**Caenorhabditis elegans rbg-1 (Rab3 GTPase-activating protein catalytic subunit) [Q93538]**

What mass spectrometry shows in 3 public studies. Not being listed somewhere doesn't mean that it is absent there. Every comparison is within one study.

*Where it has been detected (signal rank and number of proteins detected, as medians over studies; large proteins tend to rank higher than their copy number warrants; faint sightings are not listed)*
whole animal  no. 3000 of 6000 (1 study)

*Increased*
insoluble protein aggregates from Caenorhabditis elegans | day 6 vs day 0, wild type | 3.5x (n=3)

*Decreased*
soluble fraction of lysate from non-synchronized hsp-17 deletion Caenorhabditis elegans heated at 37 °C | added Hsp17 vs no added chaperone | 1.5x (n=4)

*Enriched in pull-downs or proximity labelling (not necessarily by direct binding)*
antiserum co-immunoprecipitations from lysate of mixed-stage Caenorhabditis elegans worms | Sip1 pull-down vs pre-immune serum control, at 20 °C | quantified only in Sip1 20 °C (n=3)
antiserum co-immunoprecipitations from lysate of mixed-stage Caenorhabditis elegans worms | Hsp16.2 pull-down vs pre-immune serum control, at 20 °C | quantified only in Hsp16.2 20 °C (n=3)
antiserum co-immunoprecipitations from lysate of mixed-stage Caenorhabditis elegans worms | Sip1 pull-down vs pre-immune serum control, at 37 °C | quantified only in Sip1 37 °C (n=3)
antiserum co-immunoprecipitations from lysate of mixed-stage Caenorhabditis elegans worms | Hsp16.2 pull-down vs pre-immune serum control, at 37 °C | quantified only in Hsp16.2 37 °C (n=3)